**Homo sapiens RGPD8 RANBP2-like and GRIP domain-containing protein 8**

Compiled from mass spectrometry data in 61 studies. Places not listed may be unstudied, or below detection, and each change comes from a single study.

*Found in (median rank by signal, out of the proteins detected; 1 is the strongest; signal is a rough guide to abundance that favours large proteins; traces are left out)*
* HFFF2 cells (Homo sapiens with Human betaherpesvirus 5); no. 400 of 6800 (1 study)
* HFFF2 cells; no. 600 of 6700 (1 study)
* SW480 cells; no. 820 of 7900 (3 studies, 740 to 5400)
* CD4+ T cells; no. 1000 of 7700 (2 studies, 640 to 1400)
* lymphoma cell lines; no. 1100 of 9100 (1 study)
* trophectoderm-like cells; no. 1300 of 8600 (1 study)
* HT-29 cells; no. 1600 of 9400 (2 studies, 1400 to 1800)
* induced neurons; no. 1800 of 7600 (1 study)
* iPSC-derived macrophages; no. 2200 of 9100 (1 study)
* A2780 cells; no. 2200 of 7300 (1 study)
* OCI cells; no. 1400 of 2900 (1 study)
* head and neck squamous cell carcinoma tumor; no. 2800 of 9200 (1 study)
* HepG2 cells; no. 2700 of 8200 (7 studies, 1500 to 5600)
* K029A cells; no. 2400 of 6600 (1 study)
* mobilized peripheral blood CD34+ cells; no. 2800 of 8300 (1 study)
* leukemic stem/progenitor cells; no. 2800 of 7800 (1 study)
* embryoid bodies; no. 2800 of 7200 (1 study)
* KYSE-270 cells; no. 3200 of 8300 (1 study)
* RKO cells; no. 3100 of 7000 (1 study)
* mesenchymal stem cells; no. 3200 of 7500 (1 study)
* MCF10A cells; no. 3400 of 8400 (2 studies, 1900 to 4900)
* breast tumor; no. 2500 of 4600 (1 study)
* SU.86.86 cells; no. 3400 of 7900 (1 study)
* GP2d cells; no. 3300 of 6200 (1 study)
* foreskin fibroblasts; no. 3600 of 7200 (1 study)
* Panc-1 cells; no. 3600 of 6600 (2 studies, 2000 to 5100)
* Flp-In T-REx 293 cells; no. 4300 of 8300 (1 study)
* MCF-7 cells; no. 3300 of 4900 (4 studies, 750 to 6000)
* SUM159PT cells; no. 4000 of 7200 (1 study)
* D283 Med cells; no. 4800 of 9600 (1 study)
* ARPE-19 cells; no. 4700 of 8300 (1 study)
* A549 cells; no. 4800 of 8000 (3 studies, 1700 to 5000)
* MEL202 R625G-DEG cells; no. 4800 of 7900 (1 study)
* MDA-MB-468 cells; no. 4500 of 6700 (1 study)
* KBM-7 cells; no. 5300 of 7500 (1 study)

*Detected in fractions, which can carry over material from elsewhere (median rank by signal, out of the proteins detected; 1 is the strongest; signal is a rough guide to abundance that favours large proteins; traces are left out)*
* HEK293T cells, REEP5-positive ER membrane vesicles; no. 510 of 3700 (1 study)
* HEK293T cells, microsomes; no. 680 of 6400 (1 study)
* PC-3 cells, membranes; no. 880 of 4600 (1 study)
* RPE1 cells, chromatin; no. 1300 of 4600 (1 study)

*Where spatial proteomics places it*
* mitochondrion; NCI-H2009 cells
* centrosome; HEK293 cells

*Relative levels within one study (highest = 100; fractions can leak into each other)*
* SUM149PT cells 100, HCC38 cells 88, MDA-MB-157 cells 66, HCC1143 cells 38, down to CAL-51 cells 16
* RKO cells 100, induced pluripotent stem cells 74, HT-29 cells 26
* HPB-ALL cells 100, P12-ICHIKAWA cells 90, MOLT-4 cells 78, MOLT-16 cells 74, down to REH cells 12
* KYSE-270 cells 100, SU.86.86 cells 90

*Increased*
* MG132 vs DMSO in complete medium — human HEK293T cells — quantified only in MG132 complete (n=4)
* MG132 vs DMSO in cysteine-free medium — human HEK293T cells — quantified only in MG132 cys-free (n=4)
* MLN4924 vs DMSO in cysteine-free medium — human HEK293T cells — quantified only in MLN cys-free (n=4)
* day 4 of differentiation vs day 0 iPSCs — human Ff-I01 iPSCs differentiated into hepatocyte-like cells in 2D culture — 1.7× (n=2)
* day 7 of differentiation vs day 0 iPSCs — human Ff-I01 iPSCs differentiated into hepatocyte-like cells in 2D culture — 2.2× (n=3)
* day 9 of differentiation vs day 0 iPSCs — human Ff-I01 iPSCs differentiated into hepatocyte-like cells in 2D culture — 1.7× (n=3)
* TBXT-inhibiting DARPin D4 vs control DARPin E3_5, both with non-targeting sgRNA — human UM-Chor1 chordoma cells expressing Cas9 — 2.6× (n=3)
* TBXT-inhibiting DARPin D4 vs control DARPin E3_5, both with IGFBP3 knockout — human UM-Chor1 chordoma cells expressing Cas9 — 2.7× (n=3)

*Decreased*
* gefitinib (48 h) vs untreated, both with BCL6 siRNA — human A431 epidermoid carcinoma cells — 1.3× (n=3)
* chronic heat stress 39 °C for 4 days vs 37 °C, wild type — human HEK293T cells — 2.5× (n=3)
* chronic heat stress 39 °C for 1 day vs 37 °C, Hsp90α knockout — human HEK293T cells — 2.3× (n=3)
* chronic heat stress 39 °C for 4 days vs 37 °C, Hsp90α knockout — human HEK293T cells — 1.7× (n=3)
* chronic heat stress 39 °C for 1 day vs 37 °C, Hsp90β knockout — human HEK293T cells — 2× (n=3)
* chronic heat stress 39 °C for 4 days vs 37 °C, Hsp90β knockout — human HEK293T cells — 3.2× (n=3)
* day 7 of neuronal induction vs undifferentiated iPSCs — human iPSC-derived cells carrying doxycycline-inducible NGN2, cultured feeder-free — 1.9× (n=3)
* day 14 of neuronal induction vs undifferentiated iPSCs — human iPSC-derived cells carrying doxycycline-inducible NGN2, cultured feeder-free — 2× (n=3)
* chronic BRAF-inhibitor resistant vs parental, both DMSO-treated — human K029A melanoma cells — 1.7× (n=3)
* MALAT1 knockdown vs negative control — human LM3 hepatocellular carcinoma cells — quantified only in control (n=3)
* palbociclib (7 days) vs DMSO, in serum-containing medium — human MDA-MB-231 breast cancer cells — 1.4× (n=2)
* WEHI-092 (6 h) vs DMSO — human MDA-MB-231 breast cancer cells — quantified only in control 6 h (n=5)
* PRLX-93936 (500 nM, 6 h) vs DMSO — human PANC-1 pancreatic cancer cells — 2.2× (n=2)
* PRLX-93936 (500 nM, 10 h) vs DMSO — human PANC-1 pancreatic cancer cells — 1.9× (n=3)

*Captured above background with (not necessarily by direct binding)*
* BirA*-PHF21A pull-down vs BirA*-NLS — streptavidin pull-downs from human HEK293T cells transiently expressing BirA* fusion proteins — quantified only in PHF21A bait (n=3)
* FLAG-Nup50 (aa 1-120) pull-down vs empty vector — anti-FLAG pull-downs from human HEK293T cells — quantified only in FLAG-Nup50 1-120 (n=3)

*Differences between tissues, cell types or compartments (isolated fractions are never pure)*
* nuclear fraction vs cytoplasmic fraction — Homo sapiens HEK293F cells — quantified only in nucleus input (n=4)
* HT-29 cells vs iPSCs — Homo sapiens — 2.8× lower (n=3)

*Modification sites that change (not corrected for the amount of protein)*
* S1287 phosphorylation (O14715): 10% serum (10 min) vs untreated — human DLD-1 cells — 14× higher (n=4)
* Y1633 phosphorylation (O14715): 10% serum (10 min) vs untreated — human BT-474 cells — 1.9× higher (n=4)